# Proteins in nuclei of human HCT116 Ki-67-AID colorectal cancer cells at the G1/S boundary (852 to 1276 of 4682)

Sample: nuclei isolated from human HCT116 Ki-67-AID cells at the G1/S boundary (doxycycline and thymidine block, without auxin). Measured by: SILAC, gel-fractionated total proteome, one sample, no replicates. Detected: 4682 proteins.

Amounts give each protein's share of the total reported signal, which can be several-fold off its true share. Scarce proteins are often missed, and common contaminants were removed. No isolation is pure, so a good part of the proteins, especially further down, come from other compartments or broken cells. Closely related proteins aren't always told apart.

DERL1 (Derlin-1): 0.018%; ORC5 (Origin recognition complex subunit 5): 0.018%; COPB1 (Coatomer subunit beta): 0.018%; HNRNPDL (Heterogeneous nuclear ribonucleoprotein D-like): 0.018%; PSMD2 (26S proteasome non-ATPase regulatory subunit 2): 0.018%; EXOSC4 (Exosome complex component RRP41): 0.018%; HMGB1 (High mobility group protein B1): 0.018%; MRPS9 (Small ribosomal subunit protein uS9m): 0.018%; SON (Protein SON): 0.018%; DDRGK1 (DDRGK domain-containing protein 1): 0.018%; LGALS1 (Galectin-1): 0.018%; DARS2 (Aspartate--tRNA ligase, mitochondrial): 0.018%; DIS3 (Exosome complex exonuclease RRP44): 0.018%; CORO1B (Coronin-1B): 0.018%; SMARCE1 (SWI/SNF-related matrix-associated actin-dependent regulator of chromatin subfamily E member 1): 0.018%; GSR (Glutathione reductase, mitochondrial): 0.018%; ATAD2 (ATPase family AAA domain-containing protein 2): 0.018%; AK3 (GTP:AMP phosphotransferase AK3, mitochondrial): 0.018%; ARPC5L (Actin-related protein 2/3 complex subunit 5-like protein): 0.018%; MRPL37 (Large ribosomal subunit protein mL37): 0.018%; SPR (Sepiapterin reductase): 0.018%.
ZFR (Zinc finger RNA-binding protein): 0.018%; PSME2 (Proteasome activator complex subunit 2): 0.018%; UBTF (Nucleolar transcription factor 1): 0.018%; KIF22 (Kinesin-like protein KIF22): 0.018%; LUC7L2 (Putative RNA-binding protein Luc7-like 2): 0.018%; GTF2I (General transcription factor II-I): 0.018%; SF3A1 (Splicing factor 3A subunit 1): 0.018%; FASTKD2 (FAST kinase domain-containing protein 2, mitochondrial): 0.017%; GSTP1 (Glutathione S-transferase P): 0.017%; GATAD2A (Transcriptional repressor p66-alpha): 0.017%; GOLT1B (Vesicle transport protein GOT1B): 0.017%; SLFN5 (Schlafen family member 5): 0.017%; DCXR (L-xylulose reductase): 0.017%; SNRPE (Small nuclear ribonucleoprotein E): 0.017%; CNOT1 (CCR4-NOT transcription complex subunit 1): 0.017%; RNH1 (Ribonuclease inhibitor): 0.017%; SSR3 (Translocon-associated protein subunit gamma): 0.017%; PSMC5 (26S proteasome regulatory subunit 8): 0.017%; PSMD7 (26S proteasome non-ATPase regulatory subunit 7): 0.017%; L2HGDH (L-2-hydroxyglutarate dehydrogenase, mitochondrial): 0.017%; CCNK (Cyclin-K): 0.017%.
EPCAM (Epithelial cell adhesion molecule): 0.017%; IVD (Isovaleryl-CoA dehydrogenase, mitochondrial): 0.017%; DOCK7 (Dedicator of cytokinesis protein 7): 0.017%; UBA1 (Ubiquitin-like modifier-activating enzyme 1): 0.017%; EIF4G1 (Eukaryotic translation initiation factor 4 gamma 1): 0.017%; TPP1 (Tripeptidyl-peptidase 1): 0.017%; CLPB (Mitochondrial disaggregase): 0.017%; AARS1 (Alanine--tRNA ligase, cytoplasmic): 0.017%; ECHS1 (Enoyl-CoA hydratase, mitochondrial): 0.017%; GNAI3 (Guanine nucleotide-binding protein G(i) subunit alpha-3): 0.017%; CPSF2 (Cleavage and polyadenylation specificity factor subunit 2): 0.017%; ATP6V1A (V-type proton ATPase catalytic subunit A): 0.017%; TCERG1 (Transcription elongation regulator 1): 0.017%; TOP2B (DNA topoisomerase 2-beta): 0.017%; RPL19 (Large ribosomal subunit protein eL19): 0.017%; TPM3 (Tropomyosin alpha-3 chain): 0.017%; SYNE2 (Nesprin-2): 0.017%; TARDBP (TAR DNA-binding protein 43): 0.017%; MIF (Macrophage migration inhibitory factor): 0.017%; KPNA2 (Importin subunit alpha-1): 0.016%; LAMP1 (Lysosome-associated membrane glycoprotein 1): 0.016%.
MFF (Mitochondrial fission factor): 0.016%; STIP1 (Stress-induced-phosphoprotein 1): 0.016%; PSMD3 (26S proteasome non-ATPase regulatory subunit 3): 0.016%; RPS19 (Small ribosomal subunit protein eS19): 0.016%; GFM1 (Elongation factor G, mitochondrial): 0.016%; USP5 (Ubiquitin carboxyl-terminal hydrolase 5): 0.016%; ALDH7A1 (Alpha-aminoadipic semialdehyde dehydrogenase): 0.016%; BCAT2 (Branched-chain-amino-acid aminotransferase, mitochondrial): 0.016%; MRPS5 (Small ribosomal subunit protein uS5m): 0.016%; INTS3 (Integrator complex subunit 3): 0.016%; RBBP7 (Histone-binding protein RBBP7): 0.016%; ATP6V1B2 (V-type proton ATPase subunit B, brain isoform): 0.016%; TEX10 (Testis-expressed protein 10): 0.016%; CSNK1A1 (Casein kinase I isoform alpha): 0.016%; PBRM1 (Protein polybromo-1): 0.016%; CCT6A (T-complex protein 1 subunit zeta): 0.016%; OCLN (Occludin): 0.016%; SQOR (Sulfide:quinone oxidoreductase, mitochondrial): 0.016%; RAB2B (Ras-related protein Rab-2B): 0.016%; RFC2 (Replication factor C subunit 2): 0.016%; NT5DC2 (5'-nucleotidase domain-containing protein 2): 0.016%.
PDHB (Pyruvate dehydrogenase E1 component subunit beta, mitochondrial): 0.016%; NPM3 (Nucleoplasmin-3): 0.016%; RAD21 (Double-strand-break repair protein rad21 homolog): 0.016%; ACLY (ATP-citrate synthase): 0.016%; PRCP (Lysosomal Pro-X carboxypeptidase): 0.016%; CPSF6 (Cleavage and polyadenylation specificity factor subunit 6): 0.016%; TMEM109 (Voltage-gated monoatomic cation channel TMEM109): 0.016%; FIP1L1 (Pre-mRNA 3'-end-processing factor FIP1): 0.016%; PRDX6 (Peroxiredoxin-6): 0.016%; TOMM22 (Mitochondrial import receptor subunit TOM22 homolog): 0.016%; CPT2 (Carnitine O-palmitoyltransferase 2, mitochondrial): 0.015%; CAV2 (Caveolin-2): 0.015%; ANXA5 (Annexin A5): 0.015%; NME2/NME1/NME2P1 (Nucleoside diphosphate kinase B): 0.015%; GTF3C3 (General transcription factor 3C polypeptide 3): 0.015%; NCEH1 (Neutral cholesterol ester hydrolase 1): 0.015%; MRPL38 (Large ribosomal subunit protein mL38): 0.015%; RGPD8/RGPD5 (RANBP2-like and GRIP domain-containing protein 8): 0.015%; CYCS (Cytochrome c): 0.015%; OSBP (Oxysterol-binding protein 1): 0.015%; ATL2 (Atlastin-2): 0.015%.
NPEPPS (Puromycin-sensitive aminopeptidase): 0.015%; RPS17 (Small ribosomal subunit protein eS17): 0.015%; SLC35B1 (Solute carrier family 35 member B1): 0.015%; OCIAD1 (OCIA domain-containing protein 1): 0.015%; RAB8A (Ras-related protein Rab-8A): 0.015%; SUCLG2 (Succinate--CoA ligase [GDP-forming] subunit beta, mitochondrial): 0.015%; KIAA2013 (Uncharacterized protein KIAA2013): 0.015%; ATP1B1 (Sodium/potassium-transporting ATPase subunit beta-1): 0.015%; NDUFB9 (NADH dehydrogenase [ubiquinone] 1 beta subcomplex subunit 9): 0.015%; BRI3BP (BRI3-binding protein): 0.015%; ORC3 (Origin recognition complex subunit 3): 0.015%; RTN3 (Reticulon-3): 0.015%; NUP54 (Nucleoporin p54): 0.015%; RECQL (ATP-dependent DNA helicase Q1): 0.015%; NUP58 (Nucleoporin p58/p45): 0.015%; UFL1 (E3 UFM1-protein ligase 1): 0.015%; FAT1 (Protocadherin Fat 1): 0.015%; LPCAT1 (Lysophosphatidylcholine acyltransferase 1): 0.015%; ACAT2 (Acetyl-CoA acetyltransferase, cytosolic): 0.015%; NOC2L (Nucleolar complex protein 2 homolog): 0.015%; ANXA3 (Annexin A3): 0.015%.
RPL32 (Large ribosomal subunit protein eL32): 0.015%; CD44 (CD44 antigen): 0.015%; RAP2B (Ras-related protein Rap-2b): 0.015%; MYADM (Myeloid-associated differentiation marker): 0.015%; CAPZB (F-actin-capping protein subunit beta): 0.015%; ETF1 (Eukaryotic peptide chain release factor subunit 1): 0.015%; CPSF3 (Cleavage and polyadenylation specificity factor subunit 3): 0.015%; NHP2 (H/ACA ribonucleoprotein complex subunit 2): 0.015%; UTRN (Utrophin): 0.015%; KTN1 (Kinectin): 0.015%; CDIPT (CDP-diacylglycerol--inositol 3-phosphatidyltransferase): 0.015%; UBL4A (Ubiquitin-like protein 4A): 0.015%; TFB1M (Dimethyladenosine transferase 1, mitochondrial): 0.015%; VAT1 (Synaptic vesicle membrane protein VAT-1 homolog): 0.015%; DAZAP1 (DAZ-associated protein 1): 0.015%; GALNT2 (Polypeptide N-acetylgalactosaminyltransferase 2): 0.014%; SLC16A1 (Monocarboxylate transporter 1): 0.014%; FH (Fumarate hydratase, mitochondrial): 0.014%; CSTF3 (Cleavage stimulation factor subunit 3): 0.014%; RAB35 (Ras-related protein Rab-35): 0.014%; PPP2R1A (Serine/threonine-protein phosphatase 2A 65 kDa regulatory subunit A alpha isoform): 0.014%.
VASP (Vasodilator-stimulated phosphoprotein): 0.014%; UPF1 (Regulator of nonsense transcripts 1): 0.014%; SLC7A1 (High affinity cationic amino acid transporter 1): 0.014%; GNA11 (Guanine nucleotide-binding protein subunit alpha-11): 0.014%; GRSF1 (G-rich sequence factor 1): 0.014%; ERMP1 (Endoplasmic reticulum metallopeptidase 1): 0.014%; RAB18 (Ras-related protein Rab-18): 0.014%; NCOA5 (Nuclear receptor coactivator 5): 0.014%; CCAR1 (Cell division cycle and apoptosis regulator protein 1): 0.014%; SRRM2 (Serine/arginine repetitive matrix protein 2): 0.014%; TSFM (Elongation factor Ts, mitochondrial): 0.014%; MRPL45 (Large ribosomal subunit protein mL45): 0.014%; RPS14 (Small ribosomal subunit protein uS11): 0.014%; HSDL1 (Inactive hydroxysteroid dehydrogenase-like protein 1): 0.014%; TIMM50 (Mitochondrial import inner membrane translocase subunit TIM50): 0.014%; MRPL1 (Large ribosomal subunit protein uL1m): 0.014%; ATP5PD (ATP synthase peripheral stalk subunit d, mitochondrial): 0.014%; RHOA (Transforming protein RhoA): 0.014%; GLE1 (mRNA export factor GLE1): 0.014%; TICAM2/TMED7 (TIR domain-containing adapter molecule 2): 0.014%; PNPT1 (Polyribonucleotide nucleotidyltransferase 1, mitochondrial): 0.014%.
G6PD (Glucose-6-phosphate 1-dehydrogenase): 0.014%; MRPL23 (Large ribosomal subunit protein uL23m): 0.014%; RRAS (Ras-related protein R-Ras): 0.014%; MRRF (Ribosome-recycling factor, mitochondrial): 0.014%; MCCC2 (Methylcrotonoyl-CoA carboxylase beta chain, mitochondrial): 0.014%; IGF2BP3 (Insulin-like growth factor 2 mRNA-binding protein 3): 0.014%; NELFB (Negative elongation factor B): 0.014%; MCU (Calcium uniporter protein, mitochondrial): 0.013%; LAP3 (Cytosol aminopeptidase): 0.013%; ACOT13 (Acyl-coenzyme A thioesterase 13): 0.013%; PICALM (Phosphatidylinositol-binding clathrin assembly protein): 0.013%; UACA (Uveal autoantigen with coiled-coil domains and ankyrin repeats): 0.013%; SARS2 (Serine--tRNA ligase, mitochondrial): 0.013%; KDM2A (Lysine-specific demethylase 2A): 0.013%; GOT1 (Aspartate aminotransferase, cytoplasmic): 0.013%; ATP13A1 (Endoplasmic reticulum transmembrane helix translocase): 0.013%; PRPS2/PRPS1 (Ribose-phosphate pyrophosphokinase 2): 0.013%; LSR (Lipolysis-stimulated lipoprotein receptor): 0.013%; EIF2S3/EIF2S3B (Eukaryotic translation initiation factor 2 subunit 3): 0.013%; ANXA6 (Annexin A6): 0.013%; CDC23 (Cell division cycle protein 23 homolog): 0.013%.
MRPS2 (Small ribosomal subunit protein uS2m): 0.013%; DAD1 (Dolichyl-diphosphooligosaccharide--protein glycosyltransferase subunit DAD1): 0.013%; LAS1L (Ribosomal biogenesis protein LAS1L): 0.013%; PSMC6 (26S proteasome regulatory subunit 10B): 0.013%; B4GALT1 (Beta-1,4-galactosyltransferase 1): 0.013%; CUL1 (Cullin-1): 0.013%; SRP68 (Signal recognition particle subunit SRP68): 0.013%; MSH6 (DNA mismatch repair protein Msh6): 0.013%; RARS1 (Arginine--tRNA ligase, cytoplasmic): 0.013%; SEC23A (Protein transport protein Sec23A): 0.013%; GOSR2 (Golgi SNAP receptor complex member 2): 0.013%; NUP88 (Nuclear pore complex protein Nup88): 0.013%; AKAP12 (A-kinase anchor protein 12): 0.013%; PPA2 (Inorganic pyrophosphatase 2, mitochondrial): 0.013%; RTTN (Rotatin): 0.013%; HNRNPLL (Heterogeneous nuclear ribonucleoprotein L-like): 0.013%; QSOX2 (Sulfhydryl oxidase 2): 0.013%; FLOT1 (Flotillin-1): 0.013%; UTP14A (U3 small nucleolar RNA-associated protein 14 homolog A): 0.013%; GLB1 (Beta-galactosidase): 0.013%; ACSF3 (Malonate--CoA ligase ACSF3, mitochondrial): 0.013%.
MTREX (Exosome RNA helicase MTR4): 0.013%; MED12 (Mediator of RNA polymerase II transcription subunit 12): 0.013%; RTCB (RNA-splicing ligase RtcB homolog): 0.013%; HEXB (Beta-hexosaminidase subunit beta): 0.013%; DHRS7 (Dehydrogenase/reductase SDR family member 7): 0.013%; TPD52L2 (Tumor protein D54): 0.013%; MT-ND5 (NADH-ubiquinone oxidoreductase chain 5): 0.013%; SELENOI (Ethanolaminephosphotransferase 1): 0.013%; COTL1 (Coactosin-like protein): 0.013%; ERLIN1 (Erlin-1): 0.013%; RO60 (RNA-binding protein RO60): 0.013%; SLC39A14 (Metal cation symporter ZIP14): 0.013%; SEH1L (Nucleoporin SEH1): 0.013%; PREB (Guanine nucleotide-exchange factor SEC12): 0.013%; CISD2 (CDGSH iron-sulfur domain-containing protein 2): 0.013%; ASNS (Asparagine synthetase [glutamine-hydrolyzing]): 0.013%; SOAT1 (Sterol O-acyltransferase 1): 0.013%; LLGL2 (LLGL scribble cell polarity complex component 2): 0.013%; RPS26/RPS26P11 (Small ribosomal subunit protein eS26): 0.013%; PLOD1 (Procollagen-lysine,2-oxoglutarate 5-dioxygenase 1): 0.012%; DNAJC13 (DnaJ homolog subfamily C member 13): 0.012%.
RING1 (E3 ubiquitin-protein ligase RING1): 0.012%; ACADS (Short-chain specific acyl-CoA dehydrogenase, mitochondrial): 0.012%; CDK1 (Cyclin-dependent kinase 1): 0.012%; PPAN (Suppressor of SWI4 1 homolog): 0.012%; ZMPSTE24 (CAAX prenyl protease 1 homolog): 0.012%; ZBTB7A (Zinc finger and BTB domain-containing protein 7A): 0.012%; SEC24C (Protein transport protein Sec24C): 0.012%; KPNA6 (Importin subunit alpha-7): 0.012%; FLII (Protein flightless-1 homolog): 0.012%; ZNF24 (Zinc finger protein 24): 0.012%; NDUFS7 (NADH dehydrogenase [ubiquinone] iron-sulfur protein 7, mitochondrial): 0.012%; PSPC1 (Paraspeckle component 1): 0.012%; WDR74 (WD repeat-containing protein 74): 0.012%; MTCH1 (Mitochondrial carrier homolog 1): 0.012%; PIGS (GPI-anchor transamidase component PIGS): 0.012%; NUDT19 (Acyl-coenzyme A diphosphatase NUDT19): 0.012%; PLSCR1 (Phospholipid scramblase 1): 0.012%; MAOA (Amine oxidase [flavin-containing] A): 0.012%; SLC27A4 (Long-chain fatty acid transport protein 4): 0.012%; SEC63 (Translocation protein SEC63 homolog): 0.012%; TAP1 (Antigen peptide transporter 1): 0.012%.
MTDH (Protein LYRIC): 0.012%; DNAJB11 (DnaJ homolog subfamily B member 11): 0.012%; ACSL4 (Long-chain-fatty-acid--CoA ligase 4): 0.012%; EIF3D (Eukaryotic translation initiation factor 3 subunit D): 0.012%; EXOC4 (Exocyst complex component 4): 0.012%; RAB21 (Ras-related protein Rab-21): 0.012%; NDC1 (Nucleoporin NDC1): 0.012%; PPP1CC (Serine/threonine-protein phosphatase PP1-gamma catalytic subunit): 0.012%; FANCI (Fanconi anemia group I protein): 0.012%; NRAS (GTPase NRas): 0.012%; PLXNB2 (Plexin-B2): 0.012%; CAPNS1 (Calpain small subunit 1): 0.012%; PGAM1 (Phosphoglycerate mutase 1): 0.012%; RPRD1B (Regulation of nuclear pre-mRNA domain-containing protein 1B): 0.012%; NUP214 (Nuclear pore complex protein Nup214): 0.012%; KDELR2 (ER lumen protein-retaining receptor 2): 0.012%; AKAP8 (A-kinase anchor protein 8): 0.012%; DARS1 (Aspartate--tRNA ligase, cytoplasmic): 0.012%; ACTL6A (Actin-like protein 6A): 0.012%; EHD2 (EH domain-containing protein 2): 0.012%; SNX27 (Sorting nexin-27): 0.012%.
RAE1 (mRNA export factor RAE1): 0.012%; MYO5A (Unconventional myosin-Va): 0.012%; POLR1C (DNA-directed RNA polymerases I and III subunit RPAC1): 0.012%; WARS1 (Tryptophan--tRNA ligase, cytoplasmic): 0.012%; PIGT (GPI-anchor transamidase component PIGT): 0.012%; BANP (Protein BANP): 0.012%; REEP6 (Receptor expression-enhancing protein 6): 0.012%; ATP2B1 (Plasma membrane calcium-transporting ATPase 1): 0.012%; RDH13 (Retinol dehydrogenase 13): 0.012%; LMAN2 (Vesicular integral-membrane protein VIP36): 0.012%; AP1B1 (AP-1 complex subunit beta-1): 0.012%; ISOC2 (Isochorismatase domain-containing protein 2): 0.012%; SEPTIN8 (Septin-8): 0.012%; SEPTIN11 (Septin-11): 0.012%; INTS5 (Integrator complex subunit 5): 0.012%; ATR (Serine/threonine-protein kinase ATR): 0.012%; VPS13C (Intermembrane lipid transfer protein VPS13C): 0.012%; PLRG1 (Pleiotropic regulator 1): 0.012%; TST (Thiosulfate sulfurtransferase): 0.012%; SF3B6 (Splicing factor 3B subunit 6): 0.012%; ANAPC1 (Anaphase-promoting complex subunit 1): 0.012%.
TRNT1 (CCA tRNA nucleotidyltransferase 1, mitochondrial): 0.012%; PITRM1 (Presequence protease, mitochondrial): 0.012%; QARS1 (Glutamine--tRNA ligase): 0.012%; PC (Pyruvate carboxylase, mitochondrial): 0.012%; EXOSC5 (Exosome complex component RRP46): 0.012%; ATP6V0D1 (V-type proton ATPase subunit d 1): 0.012%; NUDT16L1 (Tudor-interacting repair regulator protein): 0.012%; KIF2C (Kinesin-like protein KIF2C): 0.012%; GALNT12 (Polypeptide N-acetylgalactosaminyltransferase 12): 0.012%; LIG3 (DNA ligase 3): 0.012%; CTSB (Cathepsin B): 0.011%; ALCAM (CD166 antigen): 0.011%; NFYC (Nuclear transcription factor Y subunit gamma): 0.011%; ALG10/ALG10B (Dol-P-Glc:Glc(2)Man(9)GlcNAc(2)-PP-Dol alpha-1,2-glucosyltransferase): 0.011%; MAVS (Mitochondrial antiviral-signaling protein): 0.011%; RBM10 (RNA-binding protein 10): 0.011%; NBAS (NBAS subunit of NRZ tethering complex): 0.011%; INTS2 (Integrator complex subunit 2): 0.011%; NOP14 (Nucleolar protein 14): 0.011%; IK (Protein Red): 0.011%; CPD (Carboxypeptidase D): 0.011%.
H1-10 (Histone H1.10): 0.011%; MED24 (Mediator of RNA polymerase II transcription subunit 24): 0.011%; EPRS1 (Bifunctional glutamate/proline--tRNA ligase): 0.011%; MYO6 (Unconventional myosin-VI): 0.011%; GALNT5 (Polypeptide N-acetylgalactosaminyltransferase 5): 0.011%; EIF3I (Eukaryotic translation initiation factor 3 subunit I): 0.011%; ZC3H14 (Zinc finger CCCH domain-containing protein 14): 0.011%; EIF3E (Eukaryotic translation initiation factor 3 subunit E): 0.011%; BPTF (Nucleosome-remodeling factor subunit BPTF): 0.011%; CAD (Multifunctional protein CAD): 0.011%; SRCAP (Helicase SRCAP): 0.011%; KIFC1 (Kinesin-like protein KIFC1): 0.011%; CLIC1 (Chloride intracellular channel protein 1): 0.011%; PSMA1 (Proteasome subunit alpha type-1): 0.011%; MIX23 (Protein MIX23): 0.011%; PSMD1 (26S proteasome non-ATPase regulatory subunit 1): 0.011%; LYAR (Cell growth-regulating nucleolar protein): 0.011%; HSDL2 (Hydroxysteroid dehydrogenase-like protein 2): 0.011%; MRPL49 (Large ribosomal subunit protein mL49): 0.011%; SUPV3L1 (ATP-dependent RNA helicase SUPV3L1, mitochondrial): 0.011%; TAGLN2 (Transgelin-2): 0.011%.
EP400 (E1A-binding protein p400): 0.011%; RDX (Radixin): 0.011%; NARS1 (Asparagine--tRNA ligase, cytoplasmic): 0.011%; ATP2B4 (Plasma membrane calcium-transporting ATPase 4): 0.011%; EIF3B (Eukaryotic translation initiation factor 3 subunit B): 0.011%; HSPA4 (Heat shock 70 kDa protein 4): 0.011%; PPP1R8 (Nuclear inhibitor of protein phosphatase 1): 0.011%; TMTC3 (Protein O-mannosyl-transferase TMTC3): 0.011%; CERS2 (Ceramide synthase 2): 0.011%; DHODH (Dihydroorotate dehydrogenase (quinone), mitochondrial): 0.011%; CUL3 (Cullin-3): 0.011%; EXOSC7 (Exosome complex component RRP42): 0.011%; EIF4G2 (Eukaryotic translation initiation factor 4 gamma 2): 0.011%; PDCD6 (Programmed cell death protein 6): 0.011%; TNFRSF10A (Tumor necrosis factor receptor superfamily member 10A): 0.011%; RBM25 (RNA-binding protein 25): 0.011%; MRPL11 (Large ribosomal subunit protein uL11m): 0.011%; EIF3G (Eukaryotic translation initiation factor 3 subunit G): 0.011%; CPNE3 (Copine-3): 0.011%; MRPS30 (Large ribosomal subunit protein mL65): 0.011%; P4HA2 (Prolyl 4-hydroxylase subunit alpha-2): 0.011%.
GRWD1 (Glutamate-rich WD repeat-containing protein 1): 0.011%; WAPL (Wings apart-like protein homolog): 0.011%; KCNA10 (Potassium voltage-gated channel subfamily A member 10): 0.011%; SCO1 (Protein SCO1 homolog, mitochondrial): 0.011%; ARPC2 (Actin-related protein 2/3 complex subunit 2): 0.011%; APOO (MICOS complex subunit MIC26): 0.011%; LAMP2 (Lysosome-associated membrane glycoprotein 2): 0.011%; POMK (Protein O-mannose kinase): 0.011%; GRHPR (Glyoxylate reductase/hydroxypyruvate reductase): 0.011%; NUP37 (Nucleoporin Nup37): 0.011%; MRPS22 (Small ribosomal subunit protein mS22): 0.011%; ABHD12 (Lysophosphatidylserine lipase ABHD12): 0.011%; EARS2 (Nondiscriminating glutamyl-tRNA synthetase EARS2, mitochondrial): 0.01%; ARPC3 (Actin-related protein 2/3 complex subunit 3): 0.01%; CDS2 (Phosphatidate cytidylyltransferase 2): 0.01%; RBM8A (RNA-binding protein 8A): 0.01%; TFIP11 (Tuftelin-interacting protein 11): 0.01%; TMEM126A (Transmembrane protein 126A): 0.01%; LRRC1 (Leucine-rich repeat-containing protein 1): 0.01%; ABCB7 (Iron-sulfur clusters transporter ABCB7, mitochondrial): 0.01%; CD151 (CD151 antigen): 0.01%.
FXR2 (RNA-binding protein FXR2): 0.01%; INTS10 (Integrator complex subunit 10): 0.01%; TBCE (Tubulin-specific chaperone E): 0.01%; CNN2 (Calponin-2): 0.01%; CHERP (Calcium homeostasis endoplasmic reticulum protein): 0.01%; FUCA1 (Tissue alpha-L-fucosidase): 0.01%; G3BP2 (Ras GTPase-activating protein-binding protein 2): 0.01%; PRPF38A (Pre-mRNA-splicing factor 38A): 0.01%; DNAJA1 (DnaJ homolog subfamily A member 1): 0.01%; GNL2 (Nucleolar GTP-binding protein 2): 0.01%; HTRA2 (Serine protease HTRA2, mitochondrial): 0.01%; GTF3C5 (General transcription factor 3C polypeptide 5): 0.01%; MRPL13 (Large ribosomal subunit protein uL13m): 0.01%; ANAPC7 (Anaphase-promoting complex subunit 7): 0.01%; ZW10 (Centromere/kinetochore protein zw10 homolog): 0.01%; MRPS31 (Small ribosomal subunit protein mS31): 0.01%; CARMIL1 (F-actin-uncapping protein LRRC16A): 0.01%; DDX31 (ATP-dependent DNA helicase DDX31): 0.0099%; MED23 (Mediator of RNA polymerase II transcription subunit 23): 0.0099%; EBNA1BP2 (Probable rRNA-processing protein EBP2): 0.0099%; CLPTM1L (Lipid scramblase CLPTM1L): 0.0099%.
NDUFA8 (NADH dehydrogenase [ubiquinone] 1 alpha subcomplex subunit 8): 0.0099%; RAD23B (UV excision repair protein RAD23 homolog B): 0.0099%; PRMT1 (Protein arginine N-methyltransferase 1): 0.0099%; PSMD6 (26S proteasome non-ATPase regulatory subunit 6): 0.0098%; EIF4H (Eukaryotic translation initiation factor 4H): 0.0098%; PSMD11 (26S proteasome non-ATPase regulatory subunit 11): 0.0098%; ATP6V0A1 (V-type proton ATPase 116 kDa subunit a 1): 0.0098%; KIF5B (Kinesin-1 heavy chain): 0.0098%; SMPD4 (Sphingomyelin phosphodiesterase 4): 0.0098%; PRORP (Mitochondrial ribonuclease P catalytic subunit): 0.0097%; CTNNBL1 (Beta-catenin-like protein 1): 0.0097%; RSU1 (Ras suppressor protein 1): 0.0097%; CLPX (ATP-dependent clpX-like chaperone, mitochondrial): 0.0097%; LRRC47 (Leucine-rich repeat-containing protein 47): 0.0097%; MTA1 (Metastasis-associated protein MTA1): 0.0097%; CSTF2 (Cleavage stimulation factor subunit 2): 0.0096%; ABCC2 (ATP-binding cassette sub-family C member 2): 0.0096%; TWF2 (Twinfilin-2): 0.0096%; DDX6 (Probable ATP-dependent RNA helicase DDX6): 0.0096%; CPSF7 (Cleavage and polyadenylation specificity factor subunit 7): 0.0096%; ORC4 (Origin recognition complex subunit 4): 0.0096%.
CLPTM1 (Putative lipid scramblase CLPTM1): 0.0096%; SLX9 (Ribosome biogenesis protein SLX9 homolog): 0.0095%; HMGB2 (High mobility group protein B2): 0.0095%; LAMTOR1 (Ragulator complex protein LAMTOR1): 0.0095%; RHOG (Rho-related GTP-binding protein RhoG): 0.0095%.